Title: Centromere protein S (CENPS), Homo sapiens

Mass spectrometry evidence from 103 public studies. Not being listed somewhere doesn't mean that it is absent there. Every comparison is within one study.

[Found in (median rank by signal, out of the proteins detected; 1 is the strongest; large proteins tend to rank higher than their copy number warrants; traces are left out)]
  LNCaP AI cells — no. 2700 of 6700 (1 study)
  neutrophils — no. 1700 of 2500 (1 study)
  MFM223 and MDA-MB-231 cells — no. 3000 of 6900 (1 study)
  germinal vesicle oocytes — no. 3100 of 6000 (1 study)
  HT-29 cells — no. 3900 of 9100 (3 studies, 3700 to 5400)
  MV4-11 cells — no. 4100 of 8400 (2 studies, 2500 to 5600)
  U2OS cells — no. 4000 of 8000 (3 studies, 3000 to 5300)
  HEK293T cells — no. 4200 of 8500 (5 studies, 2300 to 6900)
  SUM159PT cells — no. 3800 of 6800 (2 studies, 3500 to 4000)
  MD55A3 cells — no. 4100 of 7700 (1 study)
  A549 cells (Homo sapiens with Influenza A virus) — no. 3600 of 5600 (1 study)
  CD4+ T cells — no. 4200 of 7700 (1 study)
  HT-1080 cells — no. 4600 of 8900 (1 study)
  RKO cells — no. 4200 of 7000 (1 study)
  Jurkat cells — no. 4400 of 7700 (5 studies, 4100 to 5400)
  SEM cells — no. 4500 of 8100 (1 study)
  HEK293 cells — no. 4600 of 8200 (7 studies, 2300 to 7000)
  mammary xenograft tumor (Homo sapiens with Mus musculus) — no. 4600 of 8100 (1 study)
  mobilized peripheral blood CD34+ cells — no. 4700 of 8300 (1 study)
  embryoid bodies — no. 4400 of 7200 (1 study)
  luminal progenitor cells — no. 4000 of 5800 (1 study)
  A549 cells — no. 4500 of 7500 (9 studies, middle half 3700 to 5000)
  MM.1S cells — no. 4400 of 7000 (3 studies, 3300 to 4600)
  MDA-MB-231 cells — no. 4600 of 7700 (3 studies, 3700 to 6700)
  A549 cells (Homo sapiens with Simian adenovirus Y25 with Severe acute respiratory syndrome coronavirus 2) — no. 4200 of 6400 (1 study)
  SW620 cells — no. 4400 of 6800 (3 studies, 2600 to 4500)
  BT-549 cells — no. 4700 of 7500 (1 study)
  SW480 cells — no. 5000 of 8500 (3 studies, 4800 to 5400)
  K562 cells — no. 4700 of 7400 (6 studies, 2300 to 5500)
  A549-ACE2 cells — no. 4300 of 6300 (1 study)
  SK-N-BE(2) cells — no. 4800 of 7600 (1 study)
  SH-SY5Y cells — no. 5300 of 9400 (3 studies, 5100 to 6300)
  MCF-7 cells — no. 4900 of 7900 (4 studies, 2300 to 5300)
  induced pluripotent stem cells — no. 4800 of 7500 (2 studies, 4500 to 5000)
  Flp-In T-REx 293 cells — no. 5000 of 8300 (1 study)
  PANC-1 cells — no. 5100 of 8500 (2 studies, 4600 to 5700)
  neural progenitor cells — no. 4900 of 7500 (2 studies, 4500 to 5300)
  22Rv1 cells — no. 4900 of 7300 (1 study)
  A375 cells — no. 5500 of 9000 (1 study)
  LM2 cells — no. 5000 of 7400 (1 study)
  OCI-Ly1 cells — no. 5300 of 7900 (1 study)
  fibroblasts — no. 5200 of 7600 (1 study)
  iPSC-derived cardiomyocytes — no. 5500 of 8600 (2 studies, 4100 to 7000)
  prostate cancer cells — no. 5900 of 9600 (1 study)
  HCT116 cells — no. 5600 of 8700 (3 studies, 5400 to 5700)
  NALM-6 cells — no. 5500 of 8100 (1 study)
  trophectoderm-like cells — no. 5800 of 8600 (1 study)
  PC-3 cells — no. 5900 of 9000 (1 study)
  T-REx-293 cells — no. 6000 of 8900 (1 study)
  Huh7 cells — no. 6300 of 9500 (2 studies, 5700 to 6800)
  1321N1 cells — no. 7200 of 11000 (1 study)
  LS180 cells — no. 7300 of 11000 (1 study)
  Merkel cell carcinoma xenograft tumor (Homo sapiens with Mus musculus) — no. 7400 of 11000 (1 study)

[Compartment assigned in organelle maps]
  nucleus/chromatin — U2OS cells
  chromatin — U2OS cells
  nucleus — HEK293 cells

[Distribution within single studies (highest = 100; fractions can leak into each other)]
  bone cancer cell lines 100, autonomic ganglia cancer cell lines 82, haematopoietic and lymphoid cancer cell lines 73, esophagus cancer cell lines 71, down to pleura cancer cell lines 31
  fractions of neural stem cells: nucleus 100, whole 32, cytosol 28

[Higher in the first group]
  primary B cells isolated from human peripheral blood and cultured | EBV infection (4 days) vs uninfected | 2.6-fold (n=3)
  primary B cells isolated from human peripheral blood and cultured | EBV infection (7 days) vs uninfected | 2.5-fold (n=3)
  primary B cells isolated from human peripheral blood and cultured | EBV infection (14 days) vs uninfected | 2.5-fold (n=3)
  primary B cells isolated from human peripheral blood and cultured | EBV infection (28 days) vs uninfected | 2.3-fold (n=3)
  human HMC3 microglial cells | Torin2 (24 h) vs DMSO | 1.6-fold (n=3)
  human K029A melanoma cells | pitavastatin plus GGPP vs pitavastatin alone, in BRAF-inhibitor resistant cells | 1.3-fold (n=3)
  early-stage non-small cell lung cancer tumours | large cell neuroendocrine carcinoma vs adenocarcinoma | 1.9-fold (n=10)

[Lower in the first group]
  human 1BR3-hTERT immortalized fibroblasts | 6 Gy irradiation (48 h) vs untreated, in PBRM1 knockout cells | 1.9-fold (n=2)
  human BT474 breast cancer cells | 20 µM E2 vs untreated | 2.8-fold (n=4)
  cultured human cells | covalent PIN1 inhibitor CL71 vs DMSO | 1.4-fold (n=2)
  human HEK293 wild-type cells | hypoxia (1% O2, 1 week) vs normoxia (21% O2) | 1.7-fold (n=3)
  human hiPSC-derived Ngn2-induced neurons vs human hiPSCs | Ngn2-induced neurons (18 days) vs hiPSCs | quantified only in hiPSC (n=2)
  H9 human embryonic stem cells differentiating into induced neurons by NGN2 induction | day 2 vs day 0 of neuronal differentiation | 1.3-fold (n=2)
  H9 human embryonic stem cells differentiating into induced neurons by NGN2 induction | day 4 vs day 0 of neuronal differentiation | 1.4-fold (n=2)
  H9 human embryonic stem cells differentiating into induced neurons by NGN2 induction | day 6 vs day 0 of neuronal differentiation | 1.4-fold (n=2)
  H9 human embryonic stem cells differentiating into induced neurons by NGN2 induction | day 8 vs day 0 of neuronal differentiation | 2.1-fold (n=2); this study has 2 more such comparisons
  human iPSC-derived cells carrying doxycycline-inducible NGN2, cultured feeder-free | day 7 of neuronal induction vs undifferentiated iPSCs | quantified only in iPSC (n=3)
  human iPSC-derived cells carrying doxycycline-inducible NGN2, cultured feeder-free | day 14 of neuronal induction vs undifferentiated iPSCs | 5.7-fold (n=3)
  human LNCaP cells grown in charcoal-stripped serum medium | 10 nM R1881 vs ethanol vehicle | quantified only in vehicle (n=3)
  human MDA-MB-231 breast cancer cells | palbociclib (7 days) vs DMSO, in serum-containing medium | 3.3-fold (n=2)
  human MDA-MB-231 breast cancer cells | palbociclib (7 days) vs DMSO, serum-free medium for the last 24 h | 2.7-fold (n=3)
  human MDA-MB-231 breast cancer cells | WEHI-092 (10 µM, 24 h) vs DMSO | 1.7-fold (n=5)
  human MDA-MB-231 breast cancer cells | WEHI-092 (6 h) vs DMSO | 1.5-fold (n=5)
  human MDA-MB-231 breast cancer cells | WEHI-092 (24 h) vs DMSO | 1.7-fold (n=5)
  human MM.1S multiple myeloma cells | palbociclib (24 h) vs DMSO | 1.6-fold (n=2)
  human MM.1S multiple myeloma cells | YKL-06-102 (24 h) vs DMSO | 1.5-fold (n=2)
  human OMM2.5 uveal melanoma cells expressing Cas9 with a doxycycline-inducible CDS2 sgRNA | doxycycline-induced CDS2 knockout vs DMSO vehicle | 1.6-fold (n=3)
  human high-grade serous ovarian cancer cells | MEK inhibitor (72 h) vs DMSO | quantified only in DMSO (n=3)
  human PANC-1 pancreatic cancer cells | RMC-7977 (168 h) vs DMSO | 2.1-fold (n=3)
  human PC3 cells | compound T (48 h) vs DMSO | 1.6-fold (n=3)
  human PC-3 prostate cancer cells | β-boswellic acid (50 µM, 48 h) vs untreated | 2-fold (n=3)
  human SH-SY5Y neuroblastoma cells | FT671 vs DMSO, undifferentiated | 1.9-fold (n=3)
  human SH-SY5Y neuroblastoma cells | differentiation for 10 days vs undifferentiated, wild type | 8-fold (n=3)
  human SW1222 colorectal cancer cells | acidic pH 6.4 vs pH 7.4, both in hypoxia | 1.9-fold (n=3)
  human SW620 colorectal adenocarcinoma cells | Pladienolide B (1.5 nM, 48 h) vs untreated | 1.4-fold (n=3)
  human VL-17A cells (HepG2 derivative overexpressing alcohol dehydrogenase and CYP2E1) | 100 mM ethanol for 48 h vs untreated | 1.6-fold (n=5)

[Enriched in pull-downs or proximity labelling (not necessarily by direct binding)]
  anti-HA pull-downs from human cultured cells arrested in mitosis with nocodazole and treated with BI-2536 | PLK1-3HA pull-down vs control pull-down | 7.7-fold (n=6)

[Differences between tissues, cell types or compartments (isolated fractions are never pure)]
  Homo sapiens | HepG2 cells vs PH5CH hepatocytes | 4-fold lower (n=3)
  Homo sapiens | HT-29 cells vs iPSCs | 1.5-fold higher (n=3)
  human neural stem cells | nucleus vs whole cell input | 3.2-fold higher (n=4)
  human neural stem cells | nucleus vs cytosol | 3.5-fold higher (n=4)